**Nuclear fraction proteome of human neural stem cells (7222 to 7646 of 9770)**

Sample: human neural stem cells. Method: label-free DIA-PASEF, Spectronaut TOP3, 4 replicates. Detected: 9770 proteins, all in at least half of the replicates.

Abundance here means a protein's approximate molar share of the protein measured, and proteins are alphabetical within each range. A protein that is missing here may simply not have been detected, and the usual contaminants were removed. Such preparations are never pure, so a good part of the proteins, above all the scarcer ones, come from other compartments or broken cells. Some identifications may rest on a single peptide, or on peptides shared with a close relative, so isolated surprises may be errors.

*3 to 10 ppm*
AAMDC, Mth938 domain-containing protein: usual location: cytoplasm
ABAT, 4-aminobutyrate aminotransferase, mitochondrial: usual location: mitochondrion
ABCC5, ATP-binding cassette sub-family C member 5: usual location: basolateral cell membrane and Golgi
ABCG2, Broad substrate specificity ATP-binding cassette transporter ABCG2: usual location: cell membrane and apical cell membrane
ABITRAM, Protein Abitram: usual location: nucleus and cell projection
ACADSB, Short/branched chain specific acyl-CoA dehydrogenase, mitochondrial: usual location: mitochondrion
ACSF2, Medium-chain acyl-CoA ligase ACSF2, mitochondrial: usual location: mitochondrion
ACVR1B, Activin receptor type-1B: usual location: cell membrane
ACY1, Aminoacylase-1: usual location: cytoplasm
AGPAT2, 1-acyl-sn-glycerol-3-phosphate acyltransferase beta: usual location: endoplasmic reticulum
AGPAT3, 1-acyl-sn-glycerol-3-phosphate acyltransferase gamma: usual location: endoplasmic reticulum and nucleus
AKT1S1, Proline-rich AKT1 substrate 1: usual location: cytoplasm and cytosol
ALG14, UDP-N-acetylglucosamine transferase subunit ALG14: usual location: endoplasmic reticulum
ALKBH1, Nucleic acid dioxygenase ALKBH1: usual location: nucleus and mitochondrion
ALPK1, Alpha-protein kinase 1: usual location: cytoplasm and cytosol
ALS2, Alsin
AMBRA1, Activating molecule in BECN1-regulated autophagy protein 1: usual location: endoplasmic reticulum and cytoplasm
ANKRD13A, Ankyrin repeat domain-containing protein 13A: usual location: cell membrane and late endosome
ANKRD27, Ankyrin repeat domain-containing protein 27: usual location: early endosome and late endosome
ANKRD66, Ankyrin repeat domain-containing protein 66
AP1G2, AP-1 complex subunit gamma-like 2: usual location: Golgi and cytoplasmic vesicle membrane
AP1S3, AP-1 complex subunit sigma-3: usual location: Golgi and cytoplasmic vesicle membrane
AP4S1, AP-4 complex subunit sigma-1: usual location: Golgi
AP5M1, AP-5 complex subunit mu-1: usual location: cytoplasm and cytosol
ARAF, Serine/threonine-protein kinase A-Raf
AREL1, Apoptosis-resistant E3 ubiquitin protein ligase 1
ARHGAP28, Rho GTPase-activating protein 28
ARMC5, Armadillo repeat-containing protein 5: usual location: nucleus and chromosome
ASAP3, Arf-GAP with SH3 domain, ANK repeat and PH domain-containing protein 3: usual location: cytoplasm
ASL, Argininosuccinate lyase
ATE1, Arginyl-tRNA--protein transferase 1: usual location: nucleus and cytoplasm
ATG101, Autophagy-related protein 101: usual location: cytoplasm and preautophagosomal structure
ATG7, Ubiquitin-like modifier-activating enzyme ATG7: usual location: cytoplasm and preautophagosomal structure
ATP8B2, Phospholipid-transporting ATPase ID: usual location: cell membrane and endoplasmic reticulum
ATRIP, ATR-interacting protein: usual location: nucleus
AUTS2, Autism susceptibility gene 2 protein: usual location: nucleus and cytoplasm
AXIN1, Axin-1: usual location: cytoplasm and nucleus
AZI2, 5-azacytidine-induced protein 2: usual location: cytoplasm
BCAS3, BCAS3 microtubule associated cell migration factor: usual location: nucleus and cytoplasm
BCL2L2, Bcl-2-like protein 2: usual location: mitochondrion
BFAR, Bifunctional apoptosis regulator: usual location: endoplasmic reticulum
BICD2, Protein bicaudal D homolog 2: usual location: Golgi and cytoplasm
BLOC1S4, Biogenesis of lysosome-related organelles complex 1 subunit 4: usual location: cytoplasm
BMF, Bcl-2-modifying factor
BNIP2, BCL2/adenovirus E1B 19 kDa protein-interacting protein 2: usual location: cytoplasm and perinuclear region
BTBD3, BTB/POZ domain-containing protein 3: usual location: cytoplasm and cytosol
C16orf87, UPF0547 protein C16orf87
C1orf43, Protein C1orf43: usual location: membrane and Golgi
C2orf69, Mitochondrial protein C2orf69: usual location: mitochondrion
CADPS, Calcium-dependent secretion activator 1: usual location: synapse and cytoplasmic vesicle
CAMTA1, Calmodulin-binding transcription activator 1: usual location: nucleus and cytoplasm
CAPG, Macrophage-capping protein: usual location: nucleus and cytoplasm
CAPN7, Calpain-7: usual location: nucleus
CASD1, N-acetylneuraminate (7)9-O-acetyltransferase: usual location: Golgi
CAV1, Caveolin-1: usual location: Golgi and cell membrane
CCDC106, Coiled-coil domain-containing protein 106: usual location: nucleus
CCDC51, Mitochondrial potassium channel: usual location: mitochondrion
CCDC82, Coiled-coil domain-containing protein 82
CCDC85B, Coiled-coil domain-containing protein 85B: usual location: nucleus and cytoplasm
CCDC93, Coiled-coil domain-containing protein 93: usual location: early endosome
CCM2, Cerebral cavernous malformations 2 protein: usual location: cytoplasm
CCNF, Cyclin-F: usual location: nucleus and cytoplasm
CCSAP, Centriole, cilia and spindle-associated protein: usual location: cytoplasm and cytoskeleton
CDH1, Cadherin-1: usual location: cell junction and adherens junction
CDK18, Cyclin-dependent kinase 18
CDKN1C, Cyclin-dependent kinase inhibitor 1C: usual location: nucleus
CDR2L, Cerebellar degeneration-related protein 2-like
CEP170B, Centrosomal protein of 170 kDa protein B: usual location: cytoplasm and cytoskeleton
CEP85L, Centrosomal protein of 85 kDa-like: usual location: cytoplasm and cytoskeleton
CHCHD4, Mitochondrial intermembrane space import and assembly protein 40: usual location: mitochondrion
CHST14, Carbohydrate sulfotransferase 14: usual location: Golgi
CIP2A, Protein CIP2A: usual location: cytoplasm and chromosome
CLCN2, Chloride channel protein 2: usual location: cell membrane and basolateral cell membrane
CLIP1, CAP-Gly domain-containing linker protein 1: usual location: cytoplasm and cytoskeleton
CLOCK, Circadian locomoter output cycles protein kaput: usual location: nucleus and cytoplasm
CNOT6L, CCR4-NOT transcription complex subunit 6-like: usual location: cytoplasm and nucleus
COA7, Cytochrome c oxidase assembly factor 7: usual location: mitochondrion
CPLANE1, Ciliogenesis and planar polarity effector 1: usual location: membrane and cell projection
CSNK1G2, Casein kinase I isoform gamma-2: usual location: cytoplasm and cell cortex
CTSV, Cathepsin L2: usual location: lysosome
CYP2U1, Cytochrome P450 2U1: usual location: endoplasmic reticulum and microsome membrane
CYTH2, Cytohesin-2: usual location: cell membrane and cytoplasm
DAB2, Disabled homolog 2: usual location: cytoplasm and cytoplasmic vesicle
DCAF11, DDB1- and CUL4-associated factor 11
DCP2, m7GpppN-mRNA hydrolase: usual location: cytoplasm and p-body
DDX59, Probable ATP-dependent RNA helicase DDX59: usual location: cytoplasm and nucleus
DEDD, Death effector domain-containing protein: usual location: cytoplasm and nucleus
DGCR2, Integral membrane protein DGCR2/IDD: usual location: membrane
DHRS11, Dehydrogenase/reductase SDR family member 11: usual location: secreted
DHTKD1, 2-oxoadipate dehydrogenase complex component E1: usual location: mitochondrion
DIAPH3, Protein diaphanous homolog 3: usual location: cytoplasm and nucleus
DMRT3, Doublesex- and mab-3-related transcription factor 3: usual location: nucleus
DMXL2, DmX-like protein 2: usual location: cytoplasmic vesicle and secretory vesicle
DNAAF6, Dynein axonemal assembly factor 6: usual location: cytoplasm and Golgi
DNAJC6, Auxilin: usual location: cytoplasmic vesicle and clathrin-coated vesicle
DTD2, D-aminoacyl-tRNA deacylase 2: usual location: cytoplasm
DTX2, Probable E3 ubiquitin-protein ligase DTX2: usual location: cytoplasm and nucleus
DUSP8, Dual specificity protein phosphatase 8: usual location: cytoplasm and nucleus
DYNC2LI1, Cytoplasmic dynein 2 light intermediate chain 1: usual location: Golgi and cytoplasm
EFCAB14, EF-hand calcium-binding domain-containing protein 14
EGR1, Early growth response protein 1: usual location: nucleus and cytoplasm
ELAVL4, ELAV-like protein 4: usual location: cytoplasm and perikaryon
ELP5, Elongator complex protein 5: usual location: nucleus and cytoplasm
EMILIN3, EMILIN-3: usual location: secreted and extracellular space
EPOP, Elongin BC and Polycomb repressive complex 2-associated protein: usual location: nucleus and chromosome
ERCC5, DNA excision repair protein ERCC-5: usual location: nucleus and chromosome
ERGIC2, Endoplasmic reticulum-Golgi intermediate compartment protein 2: usual location: endoplasmic reticulum and Golgi
ETFDH, Electron transfer flavoprotein-ubiquinone oxidoreductase, mitochondrial: usual location: mitochondrion
F3, Tissue factor: usual location: membrane and secreted
FADS3, Fatty acid desaturase 3: usual location: endoplasmic reticulum
FAM118B, Protein FAM118B: usual location: nucleus and cajal body
FAM120C, Constitutive coactivator of PPAR-gamma-like protein 2
FAM200C, Protein FAM200C
FAM98C, Protein FAM98C
FANCL, E3 ubiquitin-protein ligase FANCL: usual location: cytoplasm and nucleus
FBXO3, F-box only protein 3: usual location: nucleus
FEZ2, Fasciculation and elongation protein zeta-2
FGD1, FYVE, RhoGEF and PH domain-containing protein 1: usual location: cytoplasm and cell projection
FGF8, Fibroblast growth factor 8: usual location: secreted
FIGNL1, Fidgetin-like protein 1: usual location: nucleus and cytoplasm
FOXN3, Forkhead box protein N3: usual location: nucleus
G2E3, G2/M phase-specific E3 ubiquitin-protein ligase: usual location: nucleus and nucleolus
GAB1, GRB2-associated-binding protein 1
GALNT11, Polypeptide N-acetylgalactosaminyltransferase 11: usual location: Golgi
GALNTL6, Polypeptide N-acetylgalactosaminyltransferase-like 6: usual location: Golgi
GBA2, Non-lysosomal glucosylceramidase: usual location: endoplasmic reticulum and Golgi
GINM1, Glycoprotein integral membrane protein 1: usual location: membrane
GLB1L, Beta-galactosidase-1-like protein: usual location: secreted
GLS, Glutaminase kidney isoform, mitochondrial: usual location: mitochondrion and cytoplasm
GLTP, Glycolipid transfer protein: usual location: cytoplasm
GMPPA, Mannose-1-phosphate guanylyltransferase regulatory subunit alpha: usual location: cytoplasm
GPR180, Integral membrane protein GPR180: usual location: membrane
GPR26, G-protein coupled receptor 26: usual location: cell membrane
GRAMD1B, Protein Aster-B: usual location: endoplasmic reticulum and cell membrane
GSKIP, GSK3B-interacting protein: usual location: cytoplasm and nucleus
GUK1, Guanylate kinase: usual location: photoreceptor inner segment and cytoplasm
GYPC, Glycophorin-C: usual location: cell membrane
HDHD3, Haloacid dehalogenase-like hydrolase domain-containing protein 3
HEATR5B, HEAT repeat-containing protein 5B: usual location: cytoplasm and perinuclear region
HMGXB3, HMG domain-containing protein 3: usual location: nucleus
HRG, Histidine-rich glycoprotein: usual location: secreted
HUNK, Hormonally up-regulated neu tumor-associated kinase
IDH3B, Isocitrate dehydrogenase [NAD] subunit beta, mitochondrial: usual location: mitochondrion
IFRD2, Interferon-related developmental regulator 2
IFT20, Intraflagellar transport protein 20 homolog: usual location: Golgi and cytoplasm
IFT70A, Intraflagellar transport protein 70A: usual location: cell projection and cilium
IL27RA, Interleukin-27 receptor subunit alpha: usual location: membrane
IMPA2, Inositol monophosphatase 2: usual location: cytoplasm
INPP5K, Inositol polyphosphate 5-phosphatase K: usual location: endoplasmic reticulum and cytoplasm
IP6K1, Inositol hexakisphosphate kinase 1: usual location: cytoplasm and nucleus
ISLR2, Immunoglobulin superfamily containing leucine-rich repeat protein 2: usual location: cell membrane
ISOC2, Isochorismatase domain-containing protein 2: usual location: cytoplasm and nucleus
ITSN2, Intersectin-2: usual location: cytoplasm
JRK, Jerky protein homolog: usual location: nucleus
KAZN, Kazrin: usual location: cytoplasm and cytoskeleton
KCNN3, Small conductance calcium-activated potassium channel protein 3: usual location: cell membrane and cytoplasm
KCTD9, BTB/POZ domain-containing protein KCTD9
KIF13B, Kinesin-like protein KIF13B: usual location: cytoplasm and cytoskeleton
KLHL12, Kelch-like protein 12: usual location: cytoplasmic vesicle and copii-coated vesicle
L1RE1, LINE-1 retrotransposable element ORF1 protein: usual location: nucleus and nucleolus
LFNG, Beta-1,3-N-acetylglucosaminyltransferase lunatic fringe: usual location: Golgi
LGALS3BP, Galectin-3-binding protein: usual location: secreted and extracellular space
LIN52, Protein lin-52 homolog
LIPT1, Lipoyl amidotransferase LIPT1, mitochondrial: usual location: mitochondrion
LIX1L, LIX1-like protein
LMBR1, Limb region 1 protein homolog: usual location: membrane
LMBRD2, G-protein coupled receptor-associated protein LMBRD2: usual location: cell membrane
LMO3, LIM domain only protein 3
LONP2, Lon protease homolog 2, peroxisomal: usual location: peroxisome
LPAR2, Lysophosphatidic acid receptor 2: usual location: cell surface and cell membrane
LRFN3, Leucine-rich repeat and fibronectin type-III domain-containing protein 3: usual location: cell membrane and cell projection
LRRC20, Leucine-rich repeat-containing protein 20
LYRM1, LYR motif-containing protein 1: usual location: nucleus
MAB21L2, Protein mab-21-like 2: usual location: nucleus and cytoplasm
MACO1, Macoilin: usual location: nucleus and cell projection
MAEA, E3 ubiquitin-protein transferase MAEA: usual location: cytoplasm and nucleus
MAGEH1, Melanoma-associated antigen H1
MAN2B2, Epididymis-specific alpha-mannosidase: usual location: secreted
MAP3K1, Mitogen-activated protein kinase kinase kinase 1
MAPDA, N6-Methyl-AMP deaminase
MAPKAPK3, MAP kinase-activated protein kinase 3: usual location: nucleus and cytoplasm
MAPKBP1, Mitogen-activated protein kinase-binding protein 1: usual location: cytoplasm and nucleus
MAPT, Microtubule-associated protein tau: usual location: cytoplasm and cytosol
MARCHF7, E3 ubiquitin-protein ligase MARCHF7: usual location: cytoplasm
MARVELD2, MARVEL domain-containing protein 2: usual location: cell membrane and cell junction
MCPH1, Microcephalin: usual location: cytoplasm and cytoskeleton
MED26, Mediator of RNA polymerase II transcription subunit 26: usual location: nucleus
METTL18, Histidine protein methyltransferase 1 homolog: usual location: cytoplasm and cytosol
MFSD4B, Sodium-dependent glucose transporter 1: usual location: apical cell membrane
MIF4GD, MIF4G domain-containing protein: usual location: cytoplasm and nucleus
MINDY3, Ubiquitin carboxyl-terminal hydrolase MINDY-3: usual location: nucleus
MKRN1, E3 ubiquitin-protein ligase makorin-1
MOSPD3, Motile sperm domain-containing protein 3: usual location: membrane
MRPS24, Small ribosomal subunit protein uS3m: usual location: mitochondrion
MTG2, Mitochondrial ribosome-associated GTPase 2: usual location: mitochondrion
MYO19, Unconventional myosin-XIX: usual location: mitochondrion and cytoplasm
NADSYN1, Glutamine-dependent NAD(+) synthetase
NATD1, Protein NATD1
NDNF, Protein NDNF: usual location: secreted
NECAP1, Adaptin ear-binding coat-associated protein 1: usual location: cytoplasmic vesicle and clathrin-coated vesicle membrane
NOS3, Nitric oxide synthase 3: usual location: cell membrane and membrane
NRIP1, Nuclear receptor-interacting protein 1: usual location: nucleus
NT5C3B, 7-methylguanosine phosphate-specific 5'-nucleotidase: usual location: cytoplasm
NUDT6, Nucleoside diphosphate-linked moiety X motif 6: usual location: cytoplasm and nucleus
NUS1, Dehydrodolichyl diphosphate synthase complex subunit NUS1: usual location: endoplasmic reticulum
OAF, Out at first protein homolog
OFD1, Centriole and centriolar satellite protein OFD1: usual location: cytoplasm and cytoskeleton
OPTN, Optineurin: usual location: cytoplasm and perinuclear region
ORM1, Alpha-1-acid glycoprotein 1: usual location: secreted
ORMDL2, ORM1-like protein 2: usual location: endoplasmic reticulum
OSBPL6, Oxysterol-binding protein-related protein 6: usual location: cytoplasm and cytosol
PAQR7, Membrane progestin receptor alpha: usual location: cell membrane
PASK, PAS domain-containing serine/threonine-protein kinase: usual location: cytoplasm and nucleus
PCNX3, Pecanex-like protein 3: usual location: membrane
PDP1, [Pyruvate dehydrogenase [acetyl-transferring]]-phosphatase 1, mitochondrial: usual location: mitochondrion
PGK2, Phosphoglycerate kinase 2: usual location: cytoplasm
PHACTR2, Phosphatase and actin regulator 2: usual location: membrane
PHKG2, Phosphorylase b kinase gamma catalytic chain, liver/testis isoform
PHTF1, Protein PHTF1: usual location: endoplasmic reticulum and Golgi
PIGH, Phosphatidylinositol N-acetylglucosaminyltransferase subunit H: usual location: cytoplasm
PLEKHA4, Pleckstrin homology domain-containing family A member 4: usual location: cytoplasm and membrane
PLEKHG4B, Pleckstrin homology domain-containing family G member 4B: usual location: basal cell membrane and cell junction
POLM, DNA-directed DNA/RNA polymerase mu: usual location: nucleus
POLR3G, DNA-directed RNA polymerase III subunit RPC7: usual location: nucleus and cytoplasm
PPARD, Peroxisome proliferator-activated receptor delta: usual location: nucleus
PPP1R13B, Apoptosis-stimulating of p53 protein 1: usual location: cytoplasm and nucleus
PPP4R4, Serine/threonine-protein phosphatase 4 regulatory subunit 4: usual location: cytoplasm
PRKAA2, 5'-AMP-activated protein kinase catalytic subunit alpha-2: usual location: cytoplasm and nucleus
PRPS2, Ribose-phosphate pyrophosphokinase 2
PRPSAP1, Phosphoribosyl pyrophosphate synthase-associated protein 1
PTGES2, Prostaglandin E synthase 2: usual location: Golgi and cytoplasm
PTGR2, Prostaglandin reductase 2: usual location: cytoplasm
PTP4A2, Protein tyrosine phosphatase type IVA 2: usual location: cell membrane and early endosome
PTPN5, Tyrosine-protein phosphatase non-receptor type 5: usual location: endoplasmic reticulum
PTRH1, Peptidyl-tRNA hydrolase
PUS7L, Pseudouridylate synthase PUS7L
QRICH1, Transcriptional regulator QRICH1: usual location: nucleus and cytoplasm
QRSL1, Glutamyl-tRNA(Gln) amidotransferase subunit A, mitochondrial: usual location: mitochondrion
RAB11FIP2, Rab11 family-interacting protein 2: usual location: cell projection and phagocytic cup
RAB30, Ras-related protein Rab-30: usual location: membrane and Golgi
RAB40C, Ras-related protein Rab-40C: usual location: cell membrane and cytoplasm
RABEPK, Rab9 effector protein with kelch motifs: usual location: cytoplasm and endosome membrane
RABGEF1, Rab5 GDP/GTP exchange factor: usual location: cytoplasm and early endosome
RBAK, RB-associated KRAB zinc finger protein: usual location: nucleus
RBM18, Probable RNA-binding protein 18
RBMS1, RNA-binding motif, single-stranded-interacting protein 1: usual location: nucleus
REEP5, Receptor expression-enhancing protein 5: usual location: endoplasmic reticulum and sarcoplasmic reticulum membrane
RELCH, RAB11-binding protein RELCH: usual location: recycling endosome and Golgi
REM2, GTP-binding protein REM 2: usual location: cell membrane
RETREG2, Reticulophagy regulator 2: usual location: endoplasmic reticulum
RGP1, RAB6A-GEF complex partner protein 2: usual location: cytoplasm and cytosol
RHOU, Rho-related GTP-binding protein RhoU: usual location: cell membrane and Golgi
RILPL1, RILP-like protein 1: usual location: cytoplasm and cytosol
RIPK2, Receptor-interacting serine/threonine-protein kinase 2: usual location: cytoplasm and cell membrane
RLIM, E3 ubiquitin-protein ligase RLIM: usual location: nucleus
RNF13, E3 ubiquitin-protein ligase RNF13: usual location: endoplasmic reticulum and late endosome membrane
RNF146, E3 ubiquitin-protein ligase RNF146: usual location: cytoplasm and cytosol
RNF181, E3 ubiquitin-protein ligase RNF181
RNF185, E3 ubiquitin-protein ligase RNF185: usual location: mitochondrion and endoplasmic reticulum
RNF216, E3 ubiquitin-protein ligase RNF216: usual location: cytoplasm and cytoplasmic vesicle
ROBO2, Roundabout homolog 2: usual location: membrane
RPS6KA4, Ribosomal protein S6 kinase alpha-4: usual location: nucleus
RPS6KB2, Ribosomal protein S6 kinase beta-2: usual location: cytoplasm and nucleus
RTN4RL2, Reticulon-4 receptor-like 2: usual location: cell membrane and membrane raft
RWDD1, RWD domain-containing protein 1
SAMD14, Sterile alpha motif domain-containing protein 14
SAMD8, Sphingomyelin synthase-related protein 1: usual location: endoplasmic reticulum
SARDH, Sarcosine dehydrogenase, mitochondrial: usual location: mitochondrion
SDC3, Syndecan-3: usual location: cell membrane
SDF2, Stromal cell-derived factor 2: usual location: secreted
SEMA3F, Semaphorin-3F: usual location: secreted
SENP5, Sentrin-specific protease 5: usual location: nucleus and nucleolus
SENP8, Sentrin-specific protease 8
SEPTIN5, Septin-5: usual location: cytoplasm and cytoskeleton
SGSM3, Small G protein signaling modulator 3: usual location: cytoplasm
SH3RF1, E3 ubiquitin-protein ligase SH3RF1: usual location: cytoplasm and perinuclear region
SHCBP1, SHC SH2 domain-binding protein 1: usual location: midbody and cytoplasm
SIK3, Serine/threonine-protein kinase SIK3: usual location: cytoplasm
SLC16A10, Monocarboxylate transporter 10: usual location: cell membrane and basolateral cell membrane
SLC22A13, Solute carrier family 22 member 13: usual location: apical cell membrane
SLC25A19, Mitochondrial thiamine pyrophosphate carrier: usual location: mitochondrion
SLC25A33, Solute carrier family 25 member 33: usual location: mitochondrion
SLC25A40, Mitochondrial glutathione transporter SLC25A40: usual location: mitochondrion
SLC25A51, Mitochondrial nicotinamide adenine dinucleotide transporter SLC25A51: usual location: mitochondrion
SLC26A11, Sodium-independent sulfate anion transporter: usual location: cell membrane and lysosome
SLC30A6, Zinc transporter 6: usual location: Golgi
SLC39A8, Metal cation symporter ZIP8: usual location: cell membrane and lysosome
SLC7A11, Cystine/glutamate transporter: usual location: cell membrane and cell projection
SLC7A6OS, Probable RNA polymerase II nuclear localization protein SLC7A6OS: usual location: cytoplasm and nucleus
SLC8A1, Sodium/calcium exchanger 1: usual location: cell membrane
SLC9A8, Sodium/hydrogen exchanger 8: usual location: Golgi and endosome
SLFN5, Schlafen family member 5
SLITRK4, SLIT and NTRK-like protein 4: usual location: membrane and cell membrane
SMYD5, Protein-lysine N-trimethyltransferase SMYD5: usual location: cytoplasm
SNTA1, Alpha-1-syntrophin: usual location: cell membrane and sarcolemma
SNTG1, Gamma-1-syntrophin: usual location: cytoplasm and cytoskeleton
SORCS2, VPS10 domain-containing receptor SorCS2: usual location: cell membrane and cell projection
SOWAHC, Ankyrin repeat domain-containing protein SOWAHC
SPATA20, Spermatogenesis-associated protein 20: usual location: secreted
SPHK2, Sphingosine kinase 2: usual location: cytoplasm and nucleus
SPPL3, Signal peptide peptidase-like 3: usual location: endoplasmic reticulum and Golgi
SPRY4, Protein sprouty homolog 4: usual location: cytoplasm and cell projection
SQSTM1, Sequestosome-1: usual location: cytoplasmic vesicle and autophagosome
SSX2IP, Afadin- and alpha-actinin-binding protein: usual location: cell junction and adherens junction
ST6GAL1, Beta-galactoside alpha-2,6-sialyltransferase 1: usual location: Golgi and secreted
STARD3, StAR-related lipid transfer protein 3: usual location: late endosome membrane
STARD4, StAR-related lipid transfer protein 4
STK25, Serine/threonine-protein kinase 25: usual location: cytoplasm and Golgi
STK32C, Serine/threonine-protein kinase 32C
STK38, Serine/threonine-protein kinase 38: usual location: nucleus and cytoplasm
STYX, Serine/threonine/tyrosine-interacting protein: usual location: nucleus and cytoplasm
SUMF1, Formylglycine-generating enzyme: usual location: endoplasmic reticulum
SUSD5, Sushi domain-containing protein 5: usual location: membrane
SYT11, Synaptotagmin-11: usual location: cytoplasmic vesicle membrane and perikaryon
SYT7, Synaptotagmin-7: usual location: cell membrane and presynaptic cell membrane
TAF13, Transcription initiation factor TFIID subunit 13: usual location: nucleus
TAF1A, TATA box-binding protein-associated factor RNA polymerase I subunit A: usual location: nucleus and nucleolus
TANGO6, Transport and Golgi organization protein 6 homolog: usual location: membrane
TBC1D19, TBC1 domain family member 19
TIGD7, Tigger transposable element-derived protein 7: usual location: nucleus
TJAP1, Tight junction-associated protein 1: usual location: Golgi and cell junction
TMEM106C, Transmembrane protein 106C: usual location: endoplasmic reticulum and membrane
TMEM132B, Transmembrane protein 132B: usual location: membrane
TMEM138, Transmembrane protein 138: usual location: vacuole and cell projection
TMEM163, Transmembrane protein 163: usual location: cytoplasmic vesicle and secretory vesicle
TMEM168, Transmembrane protein 168: usual location: nucleus
TMEM219, Insulin-like growth factor-binding protein 3 receptor: usual location: cell membrane
TMEM223, Transmembrane protein 223: usual location: mitochondrion
TMEM243, Transmembrane protein 243: usual location: membrane
TMEM248, Transmembrane protein 248: usual location: membrane
TMEM39B, Transmembrane protein 39B: usual location: endoplasmic reticulum
TMEM9B, Transmembrane protein 9B: usual location: lysosome and early endosome membrane
TMLHE, Trimethyllysine dioxygenase, mitochondrial: usual location: mitochondrion
TMUB2, Transmembrane and ubiquitin-like domain-containing protein 2: usual location: membrane
TNIP1, TNFAIP3-interacting protein 1: usual location: cytoplasm and nucleus
TNK2, Activated CDC42 kinase 1: usual location: cell membrane and nucleus
TNRC6A, Trinucleotide repeat-containing gene 6A protein: usual location: cytoplasm and p-body
TOR1B, Torsin-1B: usual location: endoplasmic reticulum and nucleus
TOR3A, Torsin-3A: usual location: cytoplasm and endoplasmic reticulum
TOX3, TOX high mobility group box family member 3: usual location: nucleus
TPD52L1, Tumor protein D53
TPPP, Tubulin polymerization-promoting protein: usual location: Golgi and cytoplasm
TPRG1L, Tumor protein p63-regulated gene 1-like protein: usual location: cytoplasmic vesicle and secretory vesicle
TPST1, Protein-tyrosine sulfotransferase 1: usual location: Golgi
TPST2, Protein-tyrosine sulfotransferase 2: usual location: Golgi
TRAFD1, TRAF-type zinc finger domain-containing protein 1
TRAPPC11, Trafficking protein particle complex subunit 11: usual location: Golgi
TRDMT1, tRNA (cytosine(38)-C(5))-methyltransferase: usual location: cytoplasm
TRIM65, E3 ubiquitin-protein ligase TRIM65: usual location: cytoplasm
TRMT11, tRNA (guanine(10)-N(2))-methyltransferase TRMT11: usual location: cytoplasm
TRMU, Mitochondrial tRNA-specific 2-thiouridylase 1: usual location: mitochondrion
TSC22D1, TSC22 domain family protein 1: usual location: cytoplasm and nucleus
TSNARE1, t-SNARE domain-containing protein 1: usual location: membrane
TSPYL1, Testis-specific Y-encoded-like protein 1: usual location: nucleus and nucleolus
TSTD1, Thiosulfate:glutathione sulfurtransferase: usual location: cytoplasm and perinuclear region
TSTD2, Thiosulfate sulfurtransferase/rhodanese-like domain-containing protein 2
TTC12, Tetratricopeptide repeat protein 12: usual location: cytoplasm
TTLL1, Polyglutamylase complex subunit TTLL1: usual location: cytoplasm and cytoskeleton
TWNK, Twinkle mtDNA helicase: usual location: mitochondrion
UBE2Q1, Ubiquitin-conjugating enzyme E2 Q1: usual location: nucleus and cell projection
UBL3, Ubiquitin-like protein 3: usual location: cell membrane
UBL7, Ubiquitin-like protein 7
UBN1, Ubinuclein-1: usual location: nucleus and nucleoplasm
UBR3, E3 ubiquitin-protein ligase UBR3: usual location: membrane
USP49, Ubiquitin carboxyl-terminal hydrolase 49: usual location: nucleus and cytoplasm
USP51, Ubiquitin carboxyl-terminal hydrolase 51: usual location: chromosome
UST, Uronyl 2-sulfotransferase: usual location: Golgi
VAMP8, Vesicle-associated membrane protein 8: usual location: lysosome and early endosome membrane
WDR17, WD repeat-containing protein 17
WDR44, WD repeat-containing protein 44: usual location: cytoplasm and cytosol
WDTC1, WD and tetratricopeptide repeats protein 1
WIPF1, WAS/WASL-interacting protein family member 1: usual location: cytoplasmic vesicle and cytoplasm
WRAP73, WD repeat-containing protein WRAP73: usual location: cytoplasm and cytoskeleton
XYLT1, Xylosyltransferase 1: usual location: Golgi and secreted
XYLT2, Xylosyltransferase 2: usual location: Golgi and secreted
ZBTB11, Zinc finger and BTB domain-containing protein 11: usual location: nucleus and nucleolus
ZBTB37, Zinc finger and BTB domain-containing protein 37: usual location: nucleus
ZBTB38, Zinc finger and BTB domain-containing protein 38: usual location: nucleus and chromosome
ZBTB48, Zinc finger and BTB domain-containing protein 48: usual location: nucleus and chromosome
ZC3H10, Zinc finger CCCH domain-containing protein 10: usual location: nucleus
ZDBF2, DBF4-type zinc finger-containing protein 2
ZDHHC6, Palmitoyltransferase ZDHHC6: usual location: endoplasmic reticulum
ZFAND6, AN1-type zinc finger protein 6: usual location: cytoplasm
ZFAT, Zinc finger protein ZFAT: usual location: nucleus and cytoplasm
ZFP36L2, mRNA decay activator protein ZFP36L2: usual location: nucleus and cytoplasm
ZFP37, Zinc finger protein 37 homolog: usual location: nucleus
ZFTA, Zinc finger translocation-associated protein
ZGRF1, 5'-3' DNA helicase ZGRF1: usual location: nucleus
ZKSCAN7, Zinc finger protein with KRAB and SCAN domains 7: usual location: nucleus
ZMAT4, Zinc finger matrin-type protein 4: usual location: nucleus
ZNF182, Zinc finger protein 182: usual location: nucleus
ZNF232, Zinc finger protein 232: usual location: nucleus
ZNF254, Zinc finger protein 254: usual location: nucleus
ZNF274, Neurotrophin receptor-interacting factor homolog: usual location: cytoplasm and nucleus
ZNF282, Zinc finger protein 282: usual location: nucleus
ZNF320, Zinc finger protein 320: usual location: nucleus
ZNF324, Zinc finger protein 324A: usual location: nucleus
ZNF335, Zinc finger protein 335: usual location: nucleus
ZNF358, Zinc finger protein 358: usual location: nucleus
ZNF420, Zinc finger protein 420: usual location: nucleus
ZNF496, Zinc finger protein 496: usual location: nucleus
ZNF507, Zinc finger protein 507: usual location: nucleus
ZNF511, Zinc finger protein 511: usual location: nucleus
ZNF513, Zinc finger protein 513: usual location: nucleus
ZNF567, Zinc finger protein 567: usual location: nucleus
ZNF569, Zinc finger protein 569: usual location: nucleus
ZNF595, Zinc finger protein 595: usual location: nucleus
ZNF597, Zinc finger protein 597: usual location: nucleus
ZNF654, Zinc finger protein 654: usual location: nucleus
ZNF699, Zinc finger protein 699: usual location: nucleus
ZNF7, Zinc finger protein 7: usual location: nucleus
ZNF708, Zinc finger protein 708: usual location: nucleus
ZNF709, Zinc finger protein 709: usual location: nucleus
ZNF721, Zinc finger protein 721: usual location: nucleus
ZNF76, Zinc finger protein 76: usual location: nucleus
ZNF771, Zinc finger protein 771: usual location: nucleus
ZNF850, Zinc finger protein 850: usual location: nucleus
ZNHIT2, Zinc finger HIT domain-containing protein 2
ZNRF2, E3 ubiquitin-protein ligase ZNRF2: usual location: endosome membrane and lysosome
ZSCAN12, Zinc finger and SCAN domain-containing protein 12: usual location: nucleus
ZSCAN16, Zinc finger and SCAN domain-containing protein 16: usual location: nucleus
ZSCAN18, Zinc finger and SCAN domain-containing protein 18: usual location: nucleus
ZSCAN25, Zinc finger and SCAN domain-containing protein 25: usual location: nucleus
ZSCAN5A, Zinc finger and SCAN domain-containing protein 5A: usual location: nucleus
ZXDC, Zinc finger protein ZXDC: usual location: nucleus